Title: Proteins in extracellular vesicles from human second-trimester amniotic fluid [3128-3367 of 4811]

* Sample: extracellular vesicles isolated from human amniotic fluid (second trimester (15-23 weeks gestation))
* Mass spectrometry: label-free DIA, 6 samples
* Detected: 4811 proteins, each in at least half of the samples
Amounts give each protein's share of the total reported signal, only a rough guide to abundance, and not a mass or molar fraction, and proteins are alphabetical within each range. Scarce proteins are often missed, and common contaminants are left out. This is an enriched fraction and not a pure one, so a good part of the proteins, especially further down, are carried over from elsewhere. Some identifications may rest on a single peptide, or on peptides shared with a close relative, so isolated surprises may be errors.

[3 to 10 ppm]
gene_name	protein_name
AAMP	Angio-associated migratory cell protein
AASDHPPT	L-aminoadipate-semialdehyde dehydrogenase-phosphopantetheinyl transferase
ACAT1	Acetyl-CoA acetyltransferase, mitochondrial
ACAT2	Acetyl-CoA acetyltransferase, cytosolic
ADAMTS12	A disintegrin and metalloproteinase with thrombospondin motifs 12
ADGRF1	Adhesion G-protein coupled receptor F1
AGMAT	Guanidino acid hydrolase, mitochondrial
AGO1	Protein argonaute-1
AGO2	Protein argonaute-2
ANO1	Anoctamin-1
ANP32A	Acidic leucine-rich nuclear phosphoprotein 32 family member A
ARFGEF2	Brefeldin A-inhibited guanine nucleotide-exchange protein 2
ARL6	ADP-ribosylation factor-like protein 6
ASCC3	Activating signal cointegrator 1 complex subunit 3
ATF6	Cyclic AMP-dependent transcription factor ATF-6 alpha
ATG5	Autophagy protein 5
ATP1A2	Sodium/potassium-transporting ATPase subunit alpha-2
BBS1	BBSome complex member BBS1
C1GALT1	Glycoprotein-N-acetylgalactosamine 3-beta-galactosyltransferase 1
C1orf50	Uncharacterized protein C1orf50
CADM1	Cell adhesion molecule 1
CARM1	Histone-arginine methyltransferase CARM1
CDCP1	CUB domain-containing protein 1
CDON	Cell adhesion molecule-related/down-regulated by oncogenes
CDV3	Protein CDV3 homolog
CFHR5	Complement factor H-related protein 5
CHKB	Choline/ethanolamine kinase
CHPF2	Chondroitin sulfate glucuronyltransferase
CHST6	Carbohydrate sulfotransferase 6
CIAO2B	Cytosolic iron-sulfur assembly component 2B
CISD1	CDGSH iron-sulfur domain-containing protein 1
CLEC3B	Tetranectin
CNOT1	CCR4-NOT transcription complex subunit 1
CNTN6	Contactin-6
COL16A1	Collagen alpha-1(XVI) chain
COMMD3	COMM domain-containing protein 3
COX4I1	Cytochrome c oxidase subunit 4 isoform 1, mitochondrial
COX5A	Cytochrome c oxidase subunit 5A, mitochondrial
CPE	Carboxypeptidase E
CREG1	Protein CREG1
CSNK2A2	Casein kinase II subunit alpha'
DCUN1D1	DCN1-like protein 1
DDX42	ATP-dependent RNA helicase DDX42
DHRS4L1/DHRS4	Putative dehydrogenase/reductase SDR family member 4-like 1
DLAT	Dihydrolipoyllysine-residue acetyltransferase component of pyruvate dehydrogenase complex, mitochondrial
DNASE1	Deoxyribonuclease-1
DPP8	Dipeptidyl peptidase 8
EIF1	Eukaryotic translation initiation factor 1
EIF2A	Eukaryotic translation initiation factor 2A
EIF2B4	Translation initiation factor eIF2B subunit delta
EIF3H	Eukaryotic translation initiation factor 3 subunit H
ENPP4	Bis(5'-adenosyl)-triphosphatase ENPP4
ENTPD3	Ectonucleoside triphosphate diphosphohydrolase 3
ENTPD5	Nucleoside diphosphate phosphatase ENTPD5
EPHB2	Ephrin type-B receptor 2
ESAM	Endothelial cell-selective adhesion molecule
ETFA	Electron transfer flavoprotein subunit alpha, mitochondrial
EWSR1	RNA-binding protein EWS
EXOC8	Exocyst complex component 8
F11	Coagulation factor XI
FAM168A	Protein FAM168A
FAM177A1	Protein FAM177A1
FAM98A	Protein FAM98A
FGGY	FGGY carbohydrate kinase domain-containing protein
FIBP	Acidic fibroblast growth factor intracellular-binding protein
GAK	Cyclin-G-associated kinase
GAL3ST1	Galactosylceramide sulfotransferase
GBA3	Cytosolic beta-glucosidase
GGA3	ADP-ribosylation factor-binding protein GGA3
GNAZ	Guanine nucleotide-binding protein G(z) subunit alpha
GNL1	Guanine nucleotide-binding protein-like 1
GNPNAT1	Glucosamine 6-phosphate N-acetyltransferase
GORASP2	Golgi reassembly-stacking protein 2
HAAO	3-hydroxyanthranilate 3,4-dioxygenase
HARS1	Histidine--tRNA ligase, cytoplasmic
HDLBP	Vigilin
HEG1	Protein HEG homolog 1
HERC4	Probable E3 ubiquitin-protein ligase HERC4
HIF1AN	Hypoxia-inducible factor 1-alpha inhibitor
HNRNPL	Heterogeneous nuclear ribonucleoprotein L
HS3ST1	Heparan sulfate glucosamine 3-O-sulfotransferase 1
IARS2	Isoleucine--tRNA ligase, mitochondrial
IGF2BP1	Insulin-like growth factor 2 mRNA-binding protein 1
IGFBP5	Insulin-like growth factor-binding protein 5
IGHV1-58	Immunoglobulin heavy variable 1-58
IHH	Indian hedgehog protein
IL36RN	Interleukin-36 receptor antagonist protein
ISG15	Ubiquitin-like protein ISG15
ITGA9	Integrin alpha-9
ITGB4	Integrin beta-4
KCNAB2	Voltage-gated potassium channel subunit beta-2
KCTD21	BTB/POZ domain-containing protein KCTD21
KEAP1	Kelch-like ECH-associated protein 1
KHNYN	Protein KHNYN
KIAA0319L	Dyslexia-associated protein KIAA0319-like protein
KIAA2013	Uncharacterized protein KIAA2013
KPNA4	Importin subunit alpha-3
LAMTOR4	Ragulator complex protein LAMTOR4
LCK	Tyrosine-protein kinase Lck
LDLRAD1	Low-density lipoprotein receptor class A domain-containing protein 1
LGI1	Leucine-rich glioma-inactivated protein 1
LHPP	Phospholysine phosphohistidine inorganic pyrophosphate phosphatase
LIPG	Endothelial lipase
LRATD2	Protein LRATD2
LRRC20	Leucine-rich repeat-containing protein 20
LRRC26	Leucine-rich repeat-containing protein 26
LTBP4	Latent-transforming growth factor beta-binding protein 4
LY6D	Lymphocyte antigen 6D
MALRD1	MAM and LDL-receptor class A domain-containing protein 1
MAN1B1	Endoplasmic reticulum mannosyl-oligosaccharide 1,2-alpha-mannosidase
MAOB	Amine oxidase [flavin-containing] B
MAP2K4	Dual specificity mitogen-activated protein kinase kinase 4
MGST3	Glutathione S-transferase 3, mitochondrial
MOB3A	MOB kinase activator 3A
MROH1	Maestro heat-like repeat-containing protein family member 1
MTA2	Metastasis-associated protein MTA2
MTM1	Myotubularin
MX1	Interferon-induced GTP-binding protein Mx1
MYO5A	Unconventional myosin-Va
NAA15	N-alpha-acetyltransferase 15, NatA auxiliary subunit
NAA25	N-alpha-acetyltransferase 25, NatB auxiliary subunit
NDUFA6	NADH dehydrogenase [ubiquinone] 1 alpha subcomplex subunit 6
NDUFS1	NADH-ubiquinone oxidoreductase 75 kDa subunit, mitochondrial
NDUFS7	NADH dehydrogenase [ubiquinone] iron-sulfur protein 7, mitochondrial
NECTIN1	Nectin-1
NEDD4	E3 ubiquitin-protein ligase NEDD4
NEK9	Serine/threonine-protein kinase Nek9
NHLRC2	NHL repeat-containing protein 2
NMI	N-myc-interactor
NOSTRIN	Nostrin
NPC1	NPC intracellular cholesterol transporter 1
NPR2	Atrial natriuretic peptide receptor 2
NPR3	Atrial natriuretic peptide receptor 3
NQO1	NAD(P)H dehydrogenase [quinone] 1
NT5C3A	Cytosolic 5'-nucleotidase 3A
NUDT21	Cleavage and polyadenylation specificity factor subunit 5
NUMB	Protein numb homolog
OAS1	2'-5'-oligoadenylate synthase 1
OSBPL11	Oxysterol-binding protein-related protein 11
OSGEP	tRNA N6-adenosine threonylcarbamoyltransferase
OVCA2	Esterase OVCA2
P2RX4	P2X purinoceptor 4
PDAP1	28 kDa heat- and acid-stable phosphoprotein
PDE12	2',5'-phosphodiesterase 12
PDGFRL	Platelet-derived growth factor receptor-like protein
PELI1	E3 ubiquitin-protein ligase pellino homolog 1
PELI2	E3 ubiquitin-protein ligase pellino homolog 2
PHKA2	Phosphorylase b kinase regulatory subunit alpha, liver isoform
PIK3IP1	Phosphoinositide-3-kinase-interacting protein 1
PITHD1	PITH domain-containing protein 1
PLAT	Tissue-type plasminogen activator
PLCG1	1-phosphatidylinositol 4,5-bisphosphate phosphodiesterase gamma-1
PLCH1	1-phosphatidylinositol 4,5-bisphosphate phosphodiesterase eta-1
PLEKHA1	Pleckstrin homology domain-containing family A member 1
PLXNC1	Plexin-C1
POLR2A	DNA-directed RNA polymerase II subunit RPB1
POLR2B	DNA-directed RNA polymerase II subunit RPB2
PPP4R1	Serine/threonine-protein phosphatase 4 regulatory subunit 1
PRXL2A	Peroxiredoxin-like 2A
PTBP1	Polypyrimidine tract-binding protein 1
PTK2B	Protein-tyrosine kinase 2-beta
PTP4A2	Protein tyrosine phosphatase type IVA 2
PYGM	Glycogen phosphorylase, muscle form
RAB11FIP1	Rab11 family-interacting protein 1
RAB11FIP3	Rab11 family-interacting protein 3
RAB12	Ras-related protein Rab-12
RABGGTA	Geranylgeranyl transferase type-2 subunit alpha
RAC2	Ras-related C3 botulinum toxin substrate 2
RACGAP1	Rac GTPase-activating protein 1
RBM8A	RNA-binding protein 8A
REEP5	Receptor expression-enhancing protein 5
REG1A	Lithostathine-1-alpha
RELN	Reelin
RER1	Protein RER1
RIPOR1	Rho family-interacting cell polarization regulator 1
RMDN3	Regulator of microtubule dynamics protein 3
RNASE7	Ribonuclease 7
RPL36A	Large ribosomal subunit protein eL42
RPL37A	Large ribosomal subunit protein eL43
RRM1	Ribonucleoside-diphosphate reductase large subunit
RXYLT1	Ribitol-5-phosphate xylosyltransferase 1
S100A2	Protein S100-A2
SDF4	45 kDa calcium-binding protein
SEC11A	Signal peptidase complex catalytic subunit SEC11A
SEC22B	Vesicle-trafficking protein SEC22b
SEMA6D	Semaphorin-6D
SEMA7A	Semaphorin-7A
SERPINB13	Serpin B13
SET	Protein SET
SF3A3	Splicing factor 3A subunit 3
SF3B6	Splicing factor 3B subunit 6
SGTA	Small glutamine-rich tetratricopeptide repeat-containing protein alpha
SH3KBP1	SH3 domain-containing kinase-binding protein 1
SH3TC1	SH3 domain and tetratricopeptide repeat-containing protein 1
SLC12A2	Solute carrier family 12 member 2
SLC43A1	Large neutral amino acids transporter small subunit 3
SLC47A1	Multidrug and toxin extrusion protein 1
SLC5A11	Sodium/myo-inositol cotransporter 2
SLC6A12	Sodium- and chloride-dependent betaine transporter
SLC7A5	Large neutral amino acids transporter small subunit 1
SMAD2	Mothers against decapentaplegic homolog 2
SMAP1	Stromal membrane-associated protein 1
SMC3	Structural maintenance of chromosomes protein 3
SMS	Spermine synthase
SMYD5	Protein-lysine N-trimethyltransferase SMYD5
SRGAP2	SLIT-ROBO Rho GTPase-activating protein 2
SSB	Lupus La protein
STK11	Serine/threonine-protein kinase STK11
STRN3	Striatin-3
STS	Steryl-sulfatase
STT3A	Dolichyl-diphosphooligosaccharide--protein glycosyltransferase subunit STT3A
SULF2	Extracellular sulfatase Sulf-2
SYP	Synaptophysin
TAGLN	Transgelin
TARDBP	TAR DNA-binding protein 43
TBC1D9B	TBC1 domain family member 9B
TJP2	Tight junction protein 2
TMEM192	Transmembrane protein 192
TMEM87A	Transmembrane protein 87A
TNFSF13B	Tumor necrosis factor ligand superfamily member 13B
TNKS1BP1	182 kDa tankyrase-1-binding protein
TPMT	Thiopurine S-methyltransferase
TRADD	Tumor necrosis factor receptor type 1-associated DEATH domain protein
U2AF2	Splicing factor U2AF 65 kDa subunit
UBE3C	Ubiquitin-protein ligase E3C
UNC13D	Protein unc-13 homolog D
UPK3B	Uroplakin-3b
USP15	Ubiquitin carboxyl-terminal hydrolase 15
VAMP7	Vesicle-associated membrane protein 7
VASP	Vasodilator-stimulated phosphoprotein
VDAC3	Non-selective voltage-gated ion channel VDAC3
VMO1	Vitelline membrane outer layer protein 1 homolog
VPS53	Vacuolar protein sorting-associated protein 53 homolog
WDR11	WD repeat-containing protein 11
WDR26	WD repeat-containing protein 26
WDR37	WD repeat-containing protein 37
WDR45	WD repeat domain phosphoinositide-interacting protein 4
WDR91	WD repeat-containing protein 91
WNT7A	Protein Wnt-7a
ZNF207	BUB3-interacting and GLEBS motif-containing protein ZNF207